## Ribosomal protein S6 kinase delta-1 (RPS6KC1) in Homo sapiens [Q96S38]

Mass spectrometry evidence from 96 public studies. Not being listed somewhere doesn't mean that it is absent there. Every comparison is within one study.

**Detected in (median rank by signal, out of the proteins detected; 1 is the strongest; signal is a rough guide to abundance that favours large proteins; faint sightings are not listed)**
- pancreatic cancer cells; rank 1200 of 6300 (1 study)
- skeletal muscle fibers; rank 1300 of 3200 (1 study)
- decidua; rank 1100 of 1900 (1 study)
- SK-OV-3 cells; rank 1500 of 2900 (1 study)
- pancreatic neuroendocrine neoplasm; rank 2500 of 7000 (1 study)
- K029A cells; rank 2800 of 6600 (1 study)
- tumor; rank 3100 of 6200 (1 study)
- fibroblasts (Homo sapiens with Murine respirovirus); rank 3500 of 7300 (1 study)
- iPSC-derived macrophages; rank 3500 of 7200 (2 studies, 1600 to 5500)
- fibroblasts; rank 3600 of 7300 (1 study)
- entorhinal cortex; rank 2900 of 4800 (1 study)
- NB1 cells; rank 3800 of 8300 (2 studies, 2300 to 5300)
- prefrontal cortex; rank 3900 of 8500 (1 study)
- LM2 cells; rank 3900 of 7400 (1 study)
- A549-ACE2 cells (Homo sapiens with Severe acute respiratory syndrome coronavirus 2); rank 3600 of 6300 (1 study)
- A375 cells; rank 4100 of 7600 (2 studies, 3300 to 4800)
- K562 cells; rank 4100 of 7500 (4 studies, 2500 to 4800)
- substantia nigra; rank 3400 of 5200 (1 study)
- MEL202 R625G-DEG cells; rank 4200 of 7900 (1 study)
- H441 cells; rank 4100 of 7600 (1 study)
- skin fibroblasts; rank 4100 of 7300 (2 studies, 3700 to 4400)
- A549-ACE2 cells; rank 3800 of 6300 (1 study)
- Huh7 cells; rank 4900 of 10000 (2 studies, 3800 to 6000)
- cortical organoids; rank 3400 of 4900 (1 study)
- white matter; rank 4200 of 6900 (1 study)
- HEK293T cells; rank 4400 of 7400 (2 studies, 3400 to 5400)
- A-498 cells; rank 4500 of 7400 (1 study)
- HFFF-TERT fibroblasts (Homo sapiens with human cytomegalovirus); rank 3900 of 5800 (1 study)
- head and neck squamous cell carcinoma tumor; rank 5100 of 9200 (1 study)
- embryonic stem cells; rank 5000 of 8900 (1 study)
- foreskin fibroblasts; rank 5100 of 8800 (1 study)
- THP-1 macrophages; rank 4600 of 7100 (1 study)
- induced neurons; rank 4900 of 8100 (2 studies, 3700 to 6200)
- kidney tubular epithelial cells; rank 5300 of 9200 (1 study)
- iPSC-derived neurons; rank 4800 of 7500 (2 studies, 4500 to 5200)
- SUM159PT cells; rank 4500 of 6400 (1 study)
- SK-MEL-28 cells; rank 5800 of 11000 (1 study)
- A549 cells; rank 5000 of 7800 (2 studies, 4400 to 5600)
- MM.1S cells; rank 5100 of 8300 (1 study)
- HCT116 cells; rank 5600 of 9900 (2 studies, 5200 to 6100)
- SH-SY5Y cells; rank 5500 of 9400 (1 study)
- cultured breast cell line; rank 4800 of 6900 (1 study)
- cholangiocytes; rank 5000 of 7500 (1 study)
- Jurkat cells; rank 5200 of 7700 (1 study)
- BT-20 cells; rank 5300 of 8100 (1 study)
- HT-1080 cells; rank 5500 of 8500 (2 studies, 5400 to 5600)
- NALM-6 cells; rank 5400 of 8100 (1 study)
- HAP1 cells; rank 5300 of 7600 (1 study)
- MD55A3 cells; rank 5300 of 7700 (1 study)
- 1321N1 cells; rank 6300 of 11000 (1 study)
- PC-3 cells; rank 5800 of 9000 (1 study)
- endothelial colony forming cells; rank 5600 of 8300 (1 study)
- HFFF-TERT fibroblasts (Homo sapiens with Human betaherpesvirus 5); rank 5400 of 7800 (1 study)
- iPSC-derived dopaminergic neurons; rank 5800 of 8800 (1 study)
- MDA-MB-231 cells; rank 6000 of 9300 (5 studies, 2600 to 6300)
- induced pluripotent stem cells; rank 6200 of 9600 (1 study)
- ovarian tumor; rank 6100 of 8900 (1 study)
- iPSC-derived cardiomyocytes; rank 6900 of 11000 (1 study)
- embryoid bodies; rank 6500 of 9500 (1 study)
- NCI-H660 cells; rank 6600 of 9500 (1 study)
- MDA-MB-468 cells; rank 7400 of 11000 (1 study)

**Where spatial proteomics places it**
- cytosol, including cytoskeleton; HCC827 cells, NCI-H322 cells, U251 cells

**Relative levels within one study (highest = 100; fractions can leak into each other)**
- MDA-MB-157 cells 100, T47D cells 83, HCC38 cells 77, HCC1419 cells 75, down to MCF7 cells 45
- TALL-104 cells 100, CCRF-SB cells 77, NALM-6 cells 63, A3 cells 61, down to 380 cells 31

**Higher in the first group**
- human A549 lung epithelial cells carrying an ISG15-promoter Renilla reporter (AIR cells) | IFN-beta deltaS13 10x vs mock | 1.8x (n=3)
- human HCC827 lung adenocarcinoma cells | gefitinib-resistant HCC827/GR vs parental HCC827 | 1.9x (n=3)
- human HFFF-TERT fibroblasts | MG132 (from 2 h after infection) vs no MG132, in vaccinia virus infection at 12 h | 1.7x (n=3)
- human hiPSC-derived Ngn2-induced neurons vs human hiPSCs | Ngn2-induced neurons (18 days) vs hiPSCs | 3.8x (n=2)
- human iPSC-derived cells carrying doxycycline-inducible NGN2, cultured feeder-free | day 7 of neuronal induction vs undifferentiated iPSCs | 1.7x (n=3)
- human iPSC-derived cells carrying doxycycline-inducible NGN2, cultured feeder-free | day 14 of neuronal induction vs undifferentiated iPSCs | 1.8x (n=3)
- human MDA-MB-231 breast cancer cells | palbociclib (7 days) vs DMSO, in serum-containing medium | 1.4x (n=2)
- human OPM2 multiple myeloma cells | 3 nM carfilzomib (16 h) vs DMSO | 1.4x (n=3)
- human high-grade serous ovarian cancer cells | BCL2 inhibitor (72 h) vs DMSO | 3.4x (n=3)
- human ReNcell neural stem cells differentiated into neurons | day 8 vs day 0 of neuronal induction, 2D culture | 1.9x (n=2)
- human ReNcell neural stem cells differentiated into neurons | day 18 vs day 0 of neuronal induction, 2D culture | 1.9x (n=2)
- human ReNcell neural stem cells differentiated into neurons | day 8 vs day 0 of neuronal induction, 3D culture | 1.5x (n=2)
- human ReNcell neural stem cells differentiated into neurons | day 18 vs day 0 of neuronal induction, 3D culture | 1.5x (n=2)
- tissue-engineered human veins | reconditioning with whole blood vs decellularized | 1.5x (n=15)

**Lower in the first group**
- BRAF-inhibitor-resistant human A375R melanoma cells selected with PLX4032 vs human A375 melanoma cells | BRAF-inhibitor-resistant A375R vs parental A375, both DMSO-treated | quantified only in A375 DMSO (n=4)
- human HCT-116 colon cancer cells | CB039 (24 h) vs DMSO | 1.9x (n=4)
- human HEK293T cells | MG132 vs DMSO in cysteine-free medium | 1.6x (n=4)
- H9 human embryonic stem cells differentiating into induced neurons by NGN2 induction | day 2 vs day 0 of neuronal differentiation | 1.5x (n=2)
- H9 human embryonic stem cells differentiating into induced neurons by NGN2 induction | day 4 vs day 0 of neuronal differentiation | 1.4x (n=2)
- H9 human embryonic stem cells differentiating into induced neurons by NGN2 induction | day 6 vs day 0 of neuronal differentiation | 1.6x (n=2)
- human induced pluripotent stem cells 201B7 vs human dermal fibroblasts HDF1388 in culture | iPSC 201B7 vs parental dermal fibroblasts | 1.8x (n=3)
- human KOLF2.1J iPSCs differentiated into neurons in culture | day 3 of neuronal differentiation vs undifferentiated iPSCs | 3.9x (n=5)
- human KOLF2.1J iPSCs differentiated into neurons in culture | day 7 of neuronal differentiation vs undifferentiated iPSCs | 2x (n=5)
- human K029A melanoma cells | chronic BRAF-inhibitor resistant vs parental, both DMSO-treated | 1.6x (n=3)
- human PANC-1 pancreatic carcinoma cells | vvDD-IL15 vaccinia virus infection vs mock | 1.4x (n=4)
- human PANC-1 pancreatic carcinoma cells | vvDD-IL2 vaccinia virus infection vs mock | 1.3x (n=4)
- human PANC-1 pancreatic cancer cells | PRLX-93936 (500 nM, 10 h) vs DMSO | 1.5x (n=3)
- human SEM B-cell acute lymphoblastic leukemia cells carrying an auxin-inducible degron on CTCF | CTCF degradation by IAA (48 h) vs untreated | 1.4x (n=3)
- PMA-differentiated human THP-1 macrophages | MVA infection (4 h) vs mock-infected (4 h) | 1.5x (n=2)
- PMA-differentiated human THP-1 macrophages | MVA infection (12 h) vs mock-infected (12 h) | 1.8x (n=2)
- PMA-differentiated human THP-1 macrophages | MVA infection with cytosine arabinoside (12 h) vs mock-infected (12 h) | 1.7x (n=2)

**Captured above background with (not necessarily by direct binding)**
- streptavidin pull-downs of APEX2-biotinylated proteins from human HEK293 Flp-In cells | DOR-APEX2 pull-down vs cytoplasmic GFP-APEX2 pull-down, both with non-targeting siRNA | 4.2x (n=3)
- streptavidin pull-downs from human HEK293T (Flp-In T-REx 293) cells with tetracycline-induced expression of the biotin ligase BirA*, grown with biotin | PSMA4-BirA* pull-down vs BirA* alone | 2.6x (n=4)
- streptavidin pull-downs from human HEK293T (Flp-In T-REx 293) cells with tetracycline-induced expression of the biotin ligase BirA*, grown with biotin | PSMC2-BirA* pull-down vs BirA* alone | 5.2x (n=4)
- streptavidin pull-downs of APEX2-biotinylated proteins from human HEK293T cells | endosome APEX2 (2xFYVE) vs cytosolic APEX2 (NES) | 3.4x (n=3)
- streptavidin pull-downs of APEX2-biotinylated proteins from human HEK293T cells | late endosome/lysosome APEX2 (LAMTOR1) vs cytosolic APEX2 (NES) | 2.7x (n=3)
- streptavidin pull-downs of biotinylated proteins from human MRC-5/hTERT lung fibroblasts expressing TurboID fusions | TYK2-TurboID vs TurboID-GFP-NES, both with IFN-α2 for 120 min | quantified only in TYK2 120 min (n=3)

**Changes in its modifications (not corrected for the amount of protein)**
- S202 phosphorylation (Q96S38): human cardiac myocytes (HCM) in culture | 10% serum (10 min) vs untreated | 6x higher (n=4)
- S209 phosphorylation (Q96S38): washed blood platelets from healthy adult volunteers | CRP-XL (10 µg/ml, 5 min) vs resting | 1.3x lower (n=5)
- S209 phosphorylation (Q96S38): human HaCaT cells | 10% serum (10 min) vs untreated | 9.4x lower (n=4)
- S209 phosphorylation (Q96S38): human ML-1 cells | 10% serum (10 min) vs untreated | 2.1x lower (n=4)
- S282 phosphorylation (Q96S38): human PANC-1 pancreatic carcinoma cells | vvDD-IL2 vaccinia virus infection vs mock | 2.4x lower (n=4)
- S282 phosphorylation (Q96S38): human RPE1 epithelial cells | DYRK1B-SFB overexpression (doxycycline, 36 h) vs DYRK1B control line | 1.5x higher (n=2)
- S302 phosphorylation (Q96S38): human cardiac myocytes (HCM) in culture | 10% serum (10 min) vs untreated | 1.7x lower (n=4)
- S423 phosphorylation (Q96S38): washed blood platelets from healthy adult volunteers | CRP-XL (10 µg/ml, 5 min) vs resting | 1.3x lower (n=5)
- S423 phosphorylation (Q96S38): human ML-1 cells | 10% serum (10 min) vs untreated | 1.5x lower (n=4)
- S423 phosphorylation (Q96S38): human SW837 colorectal cancer cells | MRTX1257 (72 h) vs DMSO | 1.7x higher (n=4)
- S423 and/or S427 phosphorylation (Q96S38): human OVCAR5 ovarian cancer cells | cisplatin for 24 h vs untreated, V5-CT45 cells | 1.9x higher (n=4)
- S423 and/or S427 phosphorylation (Q96S38): differentiated human SGBS adipocytes at day 12 vs human SGBS preadipocytes | differentiated adipocytes (solvent) vs preadipocytes | 2.6x higher (n=4)
- S528 phosphorylation (Q96S38): human MIA PaCa-2 cells | 10% serum (10 min) vs untreated | 1.9x higher (n=4)
- S528 phosphorylation (Q96S38): human PANC-1 pancreatic carcinoma cells | vvDD-IL2 vaccinia virus infection vs mock | 2x lower (n=4)
- S528 phosphorylation (Q96S38): human retinal pigment epithelial cells | okadaic acid vs untreated | 2.5x higher (n=3)
- S560 phosphorylation (Q96S38): human BT-474 cells | 10% serum (10 min) vs untreated | 5.5x higher (n=4)
- S560 phosphorylation (Q96S38): human cardiac myocytes (HCM) in culture | 10% serum (10 min) vs untreated | 4.5x higher (n=4)
- S560 phosphorylation (Q96S38): human DLD-1 cells | 10% serum (10 min) vs untreated | 5.6x higher (n=4)
- S560 phosphorylation (Q96S38): human HCT116 cells | Salmonella infection (30 min) vs uninfected | 1.8x lower (n=3)
- S560 phosphorylation (Q96S38): human HCT116 cells | Salmonella infection (2 h) vs uninfected | 2.1x lower (n=3)
- S560 phosphorylation (Q96S38): human HepG2 cells | 10% serum (10 min) vs untreated | 4.3x higher (n=4)
- S560 phosphorylation (Q96S38): human ML-1 cells | 10% serum (10 min) vs untreated | 5x higher (n=4)
- S560 phosphorylation (Q96S38): human skin-derived mast cells cultured from skin | SCF (30 min) vs untreated | quantified only in SCF 30 min (n=3)
- S560 phosphorylation (Q96S38): human skin-derived mast cells cultured from foreskin tissue | SCF (30 min) vs untreated | quantified only in SCF 30 min (n=3)
- S560 phosphorylation (Q96S38): human WM239a melanoma cells stably expressing BRAF V600E | trametinib (1 µM, 2 h) vs DMSO | 4.2x lower (n=4)
- S582 phosphorylation (Q96S38): washed blood platelets from healthy adult volunteers | CRP-XL (10 µg/ml, 5 min) vs resting | 3.5x higher (n=5)
- S583 phosphorylation (Q96S38): human BT-474 cells | 10% serum (10 min) vs untreated | 16x higher (n=4)
- S583 phosphorylation (Q96S38): human cardiac myocytes (HCM) in culture | 10% serum (10 min) vs untreated | 160x higher (n=4)
- S583 phosphorylation (Q96S38): human ML-1 cells | 10% serum (10 min) vs untreated | 270x higher (n=4)
- S583 phosphorylation (Q96S38): human RPE1 epithelial cells | DYRK1B-SFB overexpression (doxycycline, 36 h) vs DYRK1B control line | 1.8x lower (n=2)
- S583 phosphorylation (Q96S38): human WM239a melanoma cells stably expressing BRAF V600E | trametinib (1 µM, 2 h) vs DMSO | 2.9x lower (n=4)
- S589 phosphorylation (Q96S38): human 59M ovarian cancer cells | CT45 siRNA vs control siRNA, untreated | 1.6x lower (n=4)
- S605 phosphorylation (Q96S38): washed blood platelets from healthy adult volunteers | CRP-XL (10 µg/ml, 5 min) vs resting | 2.5x higher (n=5)
- S661 phosphorylation (Q96S38): human OVCAR5 ovarian cancer cells | cisplatin for 24 h vs untreated, V5 control cells | 1.7x higher (n=4)
- S661 phosphorylation (Q96S38): human OVCAR5 ovarian cancer cells | cisplatin for 24 h vs untreated, V5-CT45 cells | 1.9x higher (n=4)
- S664 phosphorylation (Q96S38): human PANC-1 pancreatic carcinoma cells | vvDD-IL2 vaccinia virus infection vs mock | 2.1x lower (n=4)
- S664 phosphorylation (Q96S38): human SU-DHL-4 cells | additional 10% serum (10 min) vs untreated | 19x lower (n=4)
- S786 phosphorylation (Q96S38): human DLD-1 cells | 10% serum (10 min) vs untreated | 36x lower (n=4)
- T284 phosphorylation (Q96S38): human MIA PaCa-2 cells | 10% serum (10 min) vs untreated | 58x higher (n=4)
- T284 phosphorylation (Q96S38): human ML-1 cells | 10% serum (10 min) vs untreated | 11x higher (n=4)